## Lipoprotein lipase (LPL) in Homo sapiens

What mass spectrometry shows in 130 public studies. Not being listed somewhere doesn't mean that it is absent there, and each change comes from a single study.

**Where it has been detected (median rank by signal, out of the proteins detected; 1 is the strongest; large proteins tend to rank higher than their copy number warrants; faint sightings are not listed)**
semen — no. 56 of 1300 (2 studies, 35 to 77)
microglia — no. 140 of 7200 (1 study)
breast milk — no. 40 of 270 (2 studies, 29 to 50)
seminal plasma — no. 60 of 460 (2 studies, 57 to 62)
sperm — no. 440 of 3300 (8 studies, middle half 220 to 670)
NP/inner annulus fibrosus — no. 260 of 990 (1 study)
inner annulus fibrosus — no. 260 of 970 (1 study)
midbrain organoids — no. 660 of 6300 (1 study)
nucleus pulposus — no. 260 of 830 (1 study)
lens capsule — no. 330 of 680 (2 studies, 210 to 450)
monocyte-derived macrophages — no. 1000 of 5900 (3 studies, 700 to 1500)
outer annulus fibrosus — no. 540 of 1500 (1 study)
cultured adipocytes — no. 1200 of 6000 (1 study)
bronchoalveolar lavage fluid — no. 1200 of 4600 (1 study)
heart left ventricle — no. 1200 of 4000 (4 studies, 620 to 1600)
adipocytes — no. 1200 of 3700 (2 studies, 600 to 1800)
heart — no. 1300 of 4200 (3 studies, 710 to 2100)
diffuse intrinsic pontine glioma cells — no. 1100 of 2600 (1 study)
PEO1 cells — no. 1700 of 6300 (1 study)
THP-1 macrophages — no. 1500 of 4800 (6 studies, 1000 to 2900)
subcutaneous adipose tissue — no. 1500 of 3900 (3 studies, 1500 to 1600)
myocardium — no. 1300 of 2800 (1 study)
left ventricle myocardium — no. 1300 of 2700 (2 studies, 1100 to 1600)
visceral adipose tissue — no. 1300 of 2500 (1 study)
interventricular septum — no. 2000 of 5400 (1 study)
left ventricle — no. 1900 of 5000 (5 studies, 1200 to 2900)
urine — no. 1300 of 2300 (4 studies, 1100 to 1600)
glioblastoma cells — no. 1800 of 3600 (1 study)
THP-1 macrophages (Homo sapiens with Vaccinia virus) — no. 2700 of 7200 (1 study)
cerebral organoids — no. 2600 of 6600 (2 studies, 2200 to 2900)
vertebra — no. 2400 of 5700 (1 study)
placenta — no. 1700 of 2500 (1 study)
sonicate fluid — no. 1800 of 2700 (1 study)
right ventricle myocardium — no. 1800 of 2600 (1 study)
anterior lens capsule — no. 2600 of 5500 (1 study)
Purkinje cells — no. 2100 of 3400 (1 study)
KYSE-270 cells — no. 3300 of 8300 (1 study)
RPMI 8226 cells — no. 2600 of 4900 (1 study)
melanoma — no. 3400 of 7300 (1 study)
telencephalic organoids — no. 3100 of 5900 (1 study)
Ewing sarcoma cells — no. 3400 of 7300 (1 study)
cardiac organoids — no. 2900 of 5000 (2 studies, 2300 to 3500)
carotid atherosclerotic plaque — no. 2700 of 4400 (1 study)
Merkel cell carcinoma xenograft tumor (Homo sapiens with Mus musculus) — no. 4300 of 11000 (1 study)
high-grade glioma — no. 2800 of 4600 (1 study)
iPSC-derived macrophages — no. 3300 of 6100 (2 studies, 1200 to 5400)
synovial membrane — no. 3600 of 7000 (1 study)
COR-L24 cells — no. 3900 of 8500 (1 study)
PL-21 cells — no. 3200 of 5700 (1 study)
22Rv1 cells — no. 3100 of 5100 (1 study)
SIG-M5 cells — no. 3400 of 5800 (1 study)
neutrophils — no. 3200 of 5000 (1 study)
thoracic aorta — no. 3900 of 6800 (1 study)
MD55A3 cells — no. 4300 of 7700 (1 study)
NCI-H660 cells — no. 4800 of 9500 (1 study)
granulosa cells — no. 3900 of 5700 (1 study)
lung — no. 5100 of 9800 (2 studies, 4300 to 5800)
MM6 cells — no. 3900 of 5900 (1 study)
OCI-AML2 cells — no. 4000 of 6100 (1 study)
liver spheroids — no. 4000 of 5900 (1 study)
MCF7 cells — no. 4400 of 6600 (1 study)
MEG-01 cells — no. 4700 of 7300 (2 studies, 4500 to 4900)
TT cells — no. 5000 of 8100 (1 study)
iPSC-derived cardiac cells — no. 4600 of 6800 (1 study)
OVCAR-8 cells — no. 4600 of 6600 (1 study)
embryoid bodies — no. 4900 of 7200 (1 study)
OVCAR-3 cells — no. 4900 of 7300 (1 study)
retinal pigment epithelium — no. 4800 of 7100 (1 study)
OV231 cells — no. 4900 of 7200 (1 study)

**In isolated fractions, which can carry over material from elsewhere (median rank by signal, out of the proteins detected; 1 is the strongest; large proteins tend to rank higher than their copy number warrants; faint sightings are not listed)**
adipocytes, culture medium — no. 97 of 1600 (1 study)
milk, extracellular vesicles — no. 33 of 140 (1 study)
HCC4018 cells, culture medium — no. 180 of 1500 (1 study)
adipocytes, mitochondria — no. 260 of 2000 (1 study)
blood plasma, depleted of abundant proteins — no. 290 of 1300 (2 studies, 270 to 310)
LAPC-4 cells, extracellular vesicles — no. 610 of 5600 (1 study)
seminal plasma, extracellular vesicles — no. 440 of 2200 (1 study)
urine, extracellular vesicles — no. 600 of 2300 (2 studies, 390 to 820)
iPSC-derived astrocytes, culture medium — no. 850 of 3100 (1 study)

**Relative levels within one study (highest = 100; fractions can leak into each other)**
HCC2157 cells 100, HCC1599 cells 23, SUM185PE cells 17, HCC1937 cells 17, down to MDA-MB-231 cells 15
induced pluripotent stem cells 100, embryoid bodies 44, foreskin fibroblasts 25
KYSE-270 cells 100, COR-L24 cells 69, TT cells 28, SU.86.86 cells 9
fractions of MDA-MB-231 cells: small extracellular vesicles 100, large extracellular vesicles 9

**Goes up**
human A1847 ovarian cancer cells; thalidomide-degrader-resistant vs parental: 3.5× (n=4)
human A375 melanoma cells; A922500 (DGAT1 inhibitor, 72 h) vs untreated: 2.2× (n=3)
human bone marrow-derived mesenchymal stromal cells expanded in culture; adipogenic differentiation (14 days) vs undifferentiated: quantified only in Adipocytes (n=5)
engineered cardiac microtissues from human embryonic stem cell-derived cardiomyocytes and fibroblasts; hESC-macrophage engraftment vs no macrophages, day 3: quantified only in Macrophage day 3 (n=7)
adipocytes differentiated in culture from stromal vascular fraction cells of human subcutaneous adipose tissue; rosiglitazone vs solvent control: 31× (n=7)
embryoid bodies differentiated from human HS980 embryonic stem cells vs human HS980 embryonic stem cells; embryoid body differentiation vs undifferentiated stem cells: 3.5× (n=3)
human hiPSC-derived Ngn2-induced neurons vs human hiPSCs; Ngn2-induced neurons (18 days) vs hiPSCs: 5.7× (n=2)
human iPSC-derived cardiomyocytes; day 60 vs day 5 of maturation, wild type: 12× (n=3)
human iPSC-derived cardiomyocytes; day 60 vs day 5 of maturation, cTnC D65A mutant: 9.8× (n=3)
lysosomes isolated by Lyso-IP from human K562 CRISPRi cells (total lysosomal extract); ATP6V1E1 knockdown vs non-targeting control: 4.8× (n=3)
human MDA-MB-231 triple-negative breast cancer cells; cisplatin-resistant vs cisplatin-sensitive: 2.4× (n=3)
human MDA-MB-231 triple-negative breast cancer cells; cisplatin-resistant vs cisplatin-sensitive: 3.1× (n=3)
monocyte-derived myeloid cells from healthy human blood donors; CAF-induced MDSC vs immature dendritic cells: 3.8× (n=3)
human ReNcell neural stem cells differentiated into neurons; day 18 vs day 0 of neuronal induction, 2D culture: 1.6× (n=2)
human ReNcell neural stem cells differentiated into neurons; day 3 vs day 0 of neuronal induction, 3D culture: 1.6× (n=2)
human ReNcell neural stem cells differentiated into neurons; day 8 vs day 0 of neuronal induction, 3D culture: 2.3× (n=2)
human ReNcell neural stem cells differentiated into neurons; day 18 vs day 0 of neuronal induction, 3D culture: 2.6× (n=2)
right ventricular myocardium of human hearts; HFrEF without right ventricular dysfunction vs non-failing donor hearts: 4.8× (n=10)
right ventricular myocardium of human hearts; HFrEF with right ventricular dysfunction vs non-failing donor hearts: 3.1× (n=10)
in vitro differentiated human SGBS adipocytes; rosiglitazone vs DMSO (4 days): 4× (n=4)
in vitro differentiated human SGBS adipocytes; 10 µM TBBPS vs DMSO (4 days): 5.5× (n=4)
in vitro differentiated human SGBS adipocytes; 10 µM TCBPS vs DMSO (4 days): 3.3× (n=4)
in vitro differentiated human SGBS adipocytes; rosiglitazone vs DMSO (8 days): 5.2× (n=3); this study has 4 more such comparisons
intact dorsal forebrain-enriched telencephalic organoids grown from human H9 embryonic stem cells; day 60 vs day 40: 1.4× (n=3)
intact dorsal forebrain-enriched telencephalic organoids grown from human H9 embryonic stem cells; day 90 vs day 60: 1.8× (n=3)
PMA-differentiated human THP-1 macrophages vs human THP-1 cells; PMA-differentiated M0 macrophages vs undifferentiated THP-1 monocytes: quantified only in M0 (n=3)
PMA-differentiated human THP-1 macrophages; M2-like polarization (IL-4 + IL-13) vs M0 macrophages: 1.7× (n=3)
human U251 glioblastoma cells under continuous temozolomide treatment; temozolomide for 3 days vs untreated: 2.8× (n=5)
human U251 glioblastoma cells under continuous temozolomide treatment; temozolomide for 6 days vs untreated: 5.2× (n=5)
human U251 glioblastoma cells under continuous temozolomide treatment; temozolomide for 10 days vs untreated: 3.3× (n=5)
tissue-engineered human veins; reconditioning with whole blood vs decellularized: 3.6× (n=15)

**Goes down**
high-abundance-protein-depleted serum from adult humans; COVID-19 patients vs healthy controls: 1.5× (n=7)
surgically resected breast tissue from patients with triple-negative breast cancer; triple-negative breast tumor vs matched adjacent non-tumor tissue: 5.6× (n=9)
human neural stem cells differentiated in culture for 14 days vs human neural stem cells in culture; 14 days of differentiation (PBS) vs undifferentiated: 2.7× (n=3)
embryoid bodies differentiated from human hi12 iPSCs vs human hi12 induced pluripotent stem cells; embryoid bodies vs iPSCs: 2.3× (n=3)
H9 human embryonic stem cells differentiating into induced neurons by NGN2 induction; day 1 vs day 0 of neuronal differentiation: 3.2× (n=2)
H9 human embryonic stem cells differentiating into induced neurons by NGN2 induction; day 2 vs day 0 of neuronal differentiation: 7.4× (n=2)
H9 human embryonic stem cells differentiating into induced neurons by NGN2 induction; day 4 vs day 0 of neuronal differentiation: 5× (n=2)
H9 human embryonic stem cells differentiating into induced neurons by NGN2 induction; day 6 vs day 0 of neuronal differentiation: 5.4× (n=2); this study has 3 more such comparisons
macrophages differentiated from human induced pluripotent stem cells; IFNγ plus LPS (48 h) vs untreated: 2.5× (n=3)
macrophages differentiated from human induced pluripotent stem cells; IFNγ plus LPS vs IL-4 (48 h): 2.8× (n=3)
early-stage non-small cell lung cancer tumours; squamous cell carcinoma vs adenocarcinoma: 1.4× (n=32)
human MD55A3 melanoma cells; IFNγ (250 U/ml, 48 h) vs untreated: 17× (n=2)
human induced pluripotent stem cell-derived retinal pigment epithelium monolayers; 12 h after enzymatic dissociation vs undissociated monolayer: 2.7× (n=3)
human induced pluripotent stem cell-derived retinal pigment epithelium monolayers; 48 h after enzymatic dissociation vs undissociated monolayer: 2.2× (n=3)
PMA-differentiated human THP-1 cells expressing dCas9-KRAB (CRISPRi); LPS (100 ng/ml, 8 h) vs unstimulated: 2.8× (n=6)
PMA-differentiated human THP-1 macrophages; MVA infection (12 h) vs mock-infected (12 h): 2.6× (n=2)
PMA-differentiated human THP-1 macrophages; MVA infection with cytosine arabinoside (12 h) vs mock-infected (12 h): 2.4× (n=2)
PMA-differentiated human THP-1 macrophages; heat-inactivated MVA (12 h) vs mock-infected (12 h): 2.1× (n=2)
human THP-1 macrophages; OPE mixture 1:20,000 vs vehicle: 1.7× (n=3)

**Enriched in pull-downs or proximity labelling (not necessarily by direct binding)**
culture medium of human 293T cells; biotinylated glycoproteins vs non-biotinylated background, parental cells: 4.3× (n=4)
culture medium of human 293T cells; biotinylated glycoproteins vs non-biotinylated background, TECPR2 mutant cells: 6.6× (n=4)
streptavidin pull-downs from human NB4 promyelocytic leukemia cells differentiated with ATRA for 7 days; BirA-KINDLIN3 vs wild type, both without added biotin: 3.2× (n=3)

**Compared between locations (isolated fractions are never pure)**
Homo sapiens; fibroblasts vs iPSCs: 3.7× lower (n=3)
human heart tissue biopsies from patients undergoing mitral valve surgery; left atrium vs left ventricle: 5.9× lower (n=3)
Homo sapiens; whole adipose tissue vs stromal vascular fraction: 1.7× higher (n=7)